Title: Arpc5 Actin-related protein 2/3 complex subunit 5 in Rattus norvegicus

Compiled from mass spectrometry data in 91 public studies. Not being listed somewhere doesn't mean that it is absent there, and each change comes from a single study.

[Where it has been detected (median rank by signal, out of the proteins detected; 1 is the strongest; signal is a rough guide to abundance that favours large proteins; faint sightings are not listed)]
spleen [#160 of 2600 (1 study)]
lung [#370 of 5100 (3 studies, 210 to 430)]
glomerulus [#460 of 6200 (1 study)]
thymus [#380 of 3800 (1 study)]
NR8383 cells [#390 of 3700 (2 studies, 300 to 480)]
kidney tubules [#640 of 5900 (1 study)]
bone marrow mesenchymal stromal cells [#720 of 7300 (1 study)]
Sertoli cells [#590 of 4400 (1 study)]
astrocytes [#600 of 3700 (1 study)]
cerebellum molecular layer [#720 of 5100 (1 study)]
cerebellar white matter [#720 of 4900 (1 study)]
cortical neurons [#630 of 3300 (2 studies, 310 to 950)]
INS-1E cells [#920 of 6300 (2 studies, 830 to 1000)]
colon [#520 of 1800 (1 study)]
cerebral cortex [#780 of 3900 (1 study)]
cultured neuronal cells [#1100 of 6300 (1 study)]
NR8383 macrophages [#490 of 1300 (1 study)]
kidney [#870 of 4000 (6 studies, 640 to 1000)]
primitive heart tube [#1200 of 7100 (1 study)]
heart primordium [#1200 of 7200 (1 study)]
prostate [#880 of 3900 (1 study)]
PC12 cells [#860 of 3600 (3 studies, 480 to 900)]
hippocampus [#970 of 4200 (10 studies, middle half 460 to 1300)]
submandibular gland [#1000 of 4700 (1 study)]
trigeminal ganglion [#1100 of 4800 (1 study)]
INS-1 832/13 cells [#900 of 3200 (1 study)]
cardiomyocytes [#1100 of 4200 (2 studies, 840 to 1300)]
atrial cardiomyocytes [#1200 of 4400 (1 study)]
spinal cord [#1400 of 5500 (4 studies, 750 to 3200)]
brain [#1100 of 3200 (9 studies, middle half 790 to 1200)]
RCS cells [#1100 of 3400 (1 study)]
neocortex [#1100 of 3300 (1 study)]
cerebrospinal fluid [#610 of 990 (1 study)]
liver [#1100 of 3300 (13 studies, middle half 740 to 1600)]
biotube graft [#790 of 1600 (1 study)]
frontal cortex [#1500 of 5800 (2 studies, 1400 to 1700)]
cardiac fibroblasts [#1100 of 2800 (1 study)]
oligodendrocyte precursor cells [#1200 of 3400 (1 study)]
heart [#1400 of 4300 (8 studies, middle half 1200 to 1700)]
nucleus accumbens [#1700 of 5900 (2 studies, 1200 to 2100)]
skeletal muscle [#1300 of 3400 (1 study)]
C6 cells [#840 of 1300 (1 study)]
medial amygdala [#1500 of 4500 (1 study)]
left atrium [#1800 of 5600 (1 study)]
testis [#1400 of 3000 (4 studies, 1000 to 1600)]
heart left ventricle [#1500 of 3400 (3 studies, 1300 to 2000)]
lateral septum [#1600 of 3800 (1 study)]
visual cortex [#1100 of 1900 (1 study)]
primary hepatocytes [#1200 of 2200 (1 study)]
R28 cells [#1700 of 4200 (1 study)]
neurointermediate lobe of pituitary [#2400 of 7400 (2 studies, 2000 to 2700)]
left ventricle [#2200 of 5400 (1 study)]
heart ventricle [#1400 of 2100 (1 study)]
right atrium [#2400 of 5700 (1 study)]
right ventricle [#2400 of 5300 (1 study)]
ovary [#1600 of 2400 (1 study)]
medial prefrontal cortex [#2700 of 4500 (1 study)]
INS-1 cells [#3000 of 5000 (1 study)]
spermatocytes [#2800 of 4300 (1 study)]

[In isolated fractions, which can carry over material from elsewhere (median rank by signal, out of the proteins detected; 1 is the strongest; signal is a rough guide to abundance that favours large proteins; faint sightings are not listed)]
INS-1E cells, cytoplasm [#340 of 6800 (1 study)]
brain, synaptic vesicles [#520 of 3200 (1 study)]
hippocampus, synaptoneurosomes [#720 of 3800 (1 study)]
hippocampus, synaptosomes [#610 of 2100 (1 study)]
INS-1E cells, nucleus [#1500 of 9300 (1 study)]
frontal cortex, synaptosomes [#1400 of 6700 (1 study)]
L6 myoblasts, membranes [#1700 of 6200 (1 study)]

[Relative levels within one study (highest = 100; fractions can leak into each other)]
spleen 100, lung 46, brain 28, kidney 25, down to skeletal muscle 3
lung 100, kidney 55, skeletal muscle 26, testis 22
fractions of INS-1E cells: cytoplasm 100, whole 26, nucleus 19, membranes 2

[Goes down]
membrane-enriched fraction of rat L6 myoblast cell line differentiated into myotubes; 3 days of differentiation vs undifferentiated myoblasts: 1.4x (n=3)
membrane-enriched fraction of rat L6 myoblast cell line differentiated into myotubes; 7-day myotubes vs undifferentiated myoblasts: 1.7x (n=3)
rat PC12 cells (total cell lysate); ATG5 knockout vs wild type: 1.6x (n=3)

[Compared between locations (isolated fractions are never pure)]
Rattus norvegicus INS-1E cells; cytoplasm vs total lysate: 2.6x higher (n=3)
Rattus norvegicus INS-1E cells; membrane fraction vs total lysate: 17x lower (n=3)
Rattus norvegicus; lung vs kidney: 1.7x higher (n=4)
Rattus norvegicus; skeletal muscle vs liver, both fresh frozen: 3.2x lower (n=4)
Rattus norvegicus; leg muscle vs kidney: 1.7x lower (n=4)
Rattus norvegicus; testis vs liver, both fresh frozen: 1.8x lower (n=4)
Rattus norvegicus; testis vs kidney: 2.4x lower (n=4)